Title: Human plasma metabolites in vegans: day 15 after antibiotics and bowel purge versus baseline

Long-term vegans kept eating their usual diet as outpatients. On days 6 to 8 they took oral vancomycin and neomycin, and on day 7 a polyethylene glycol bowel purge, to deplete the gut microbiota. Because their diet did not change, plasma from day 15 compared with baseline mainly shows the after-effects of this depletion.

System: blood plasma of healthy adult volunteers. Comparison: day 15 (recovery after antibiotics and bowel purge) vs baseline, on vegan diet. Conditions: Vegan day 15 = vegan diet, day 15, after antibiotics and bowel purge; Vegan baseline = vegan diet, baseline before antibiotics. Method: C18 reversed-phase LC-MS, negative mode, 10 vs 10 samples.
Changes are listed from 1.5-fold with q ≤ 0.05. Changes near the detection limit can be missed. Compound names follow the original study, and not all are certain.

Of 66 compounds compared, 1 was higher and 3 lower in “Vegan day 15” than in “Vegan baseline”.

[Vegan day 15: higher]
Compound	Fold change	Replicates agreeing	q
4-Hydroxyphenylacetic acid	2.8×	10/10	0.0002

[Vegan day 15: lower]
Molecule	Fold change	Replicates agreeing	q
Deoxycholic acid	19×	10/10	5e-06
Glycodeoxycholic acid	13×	9/10	0.002
Taurodeoxycholic acid	8.7×	9/10	0.04

Deoxycholic acid and its glycine and taurine conjugates fall most. These secondary bile acids are formed only by gut bacteria, which makes them sensitive readouts of microbial depletion. The fall is smaller than that seen in people on a fibre-free formula.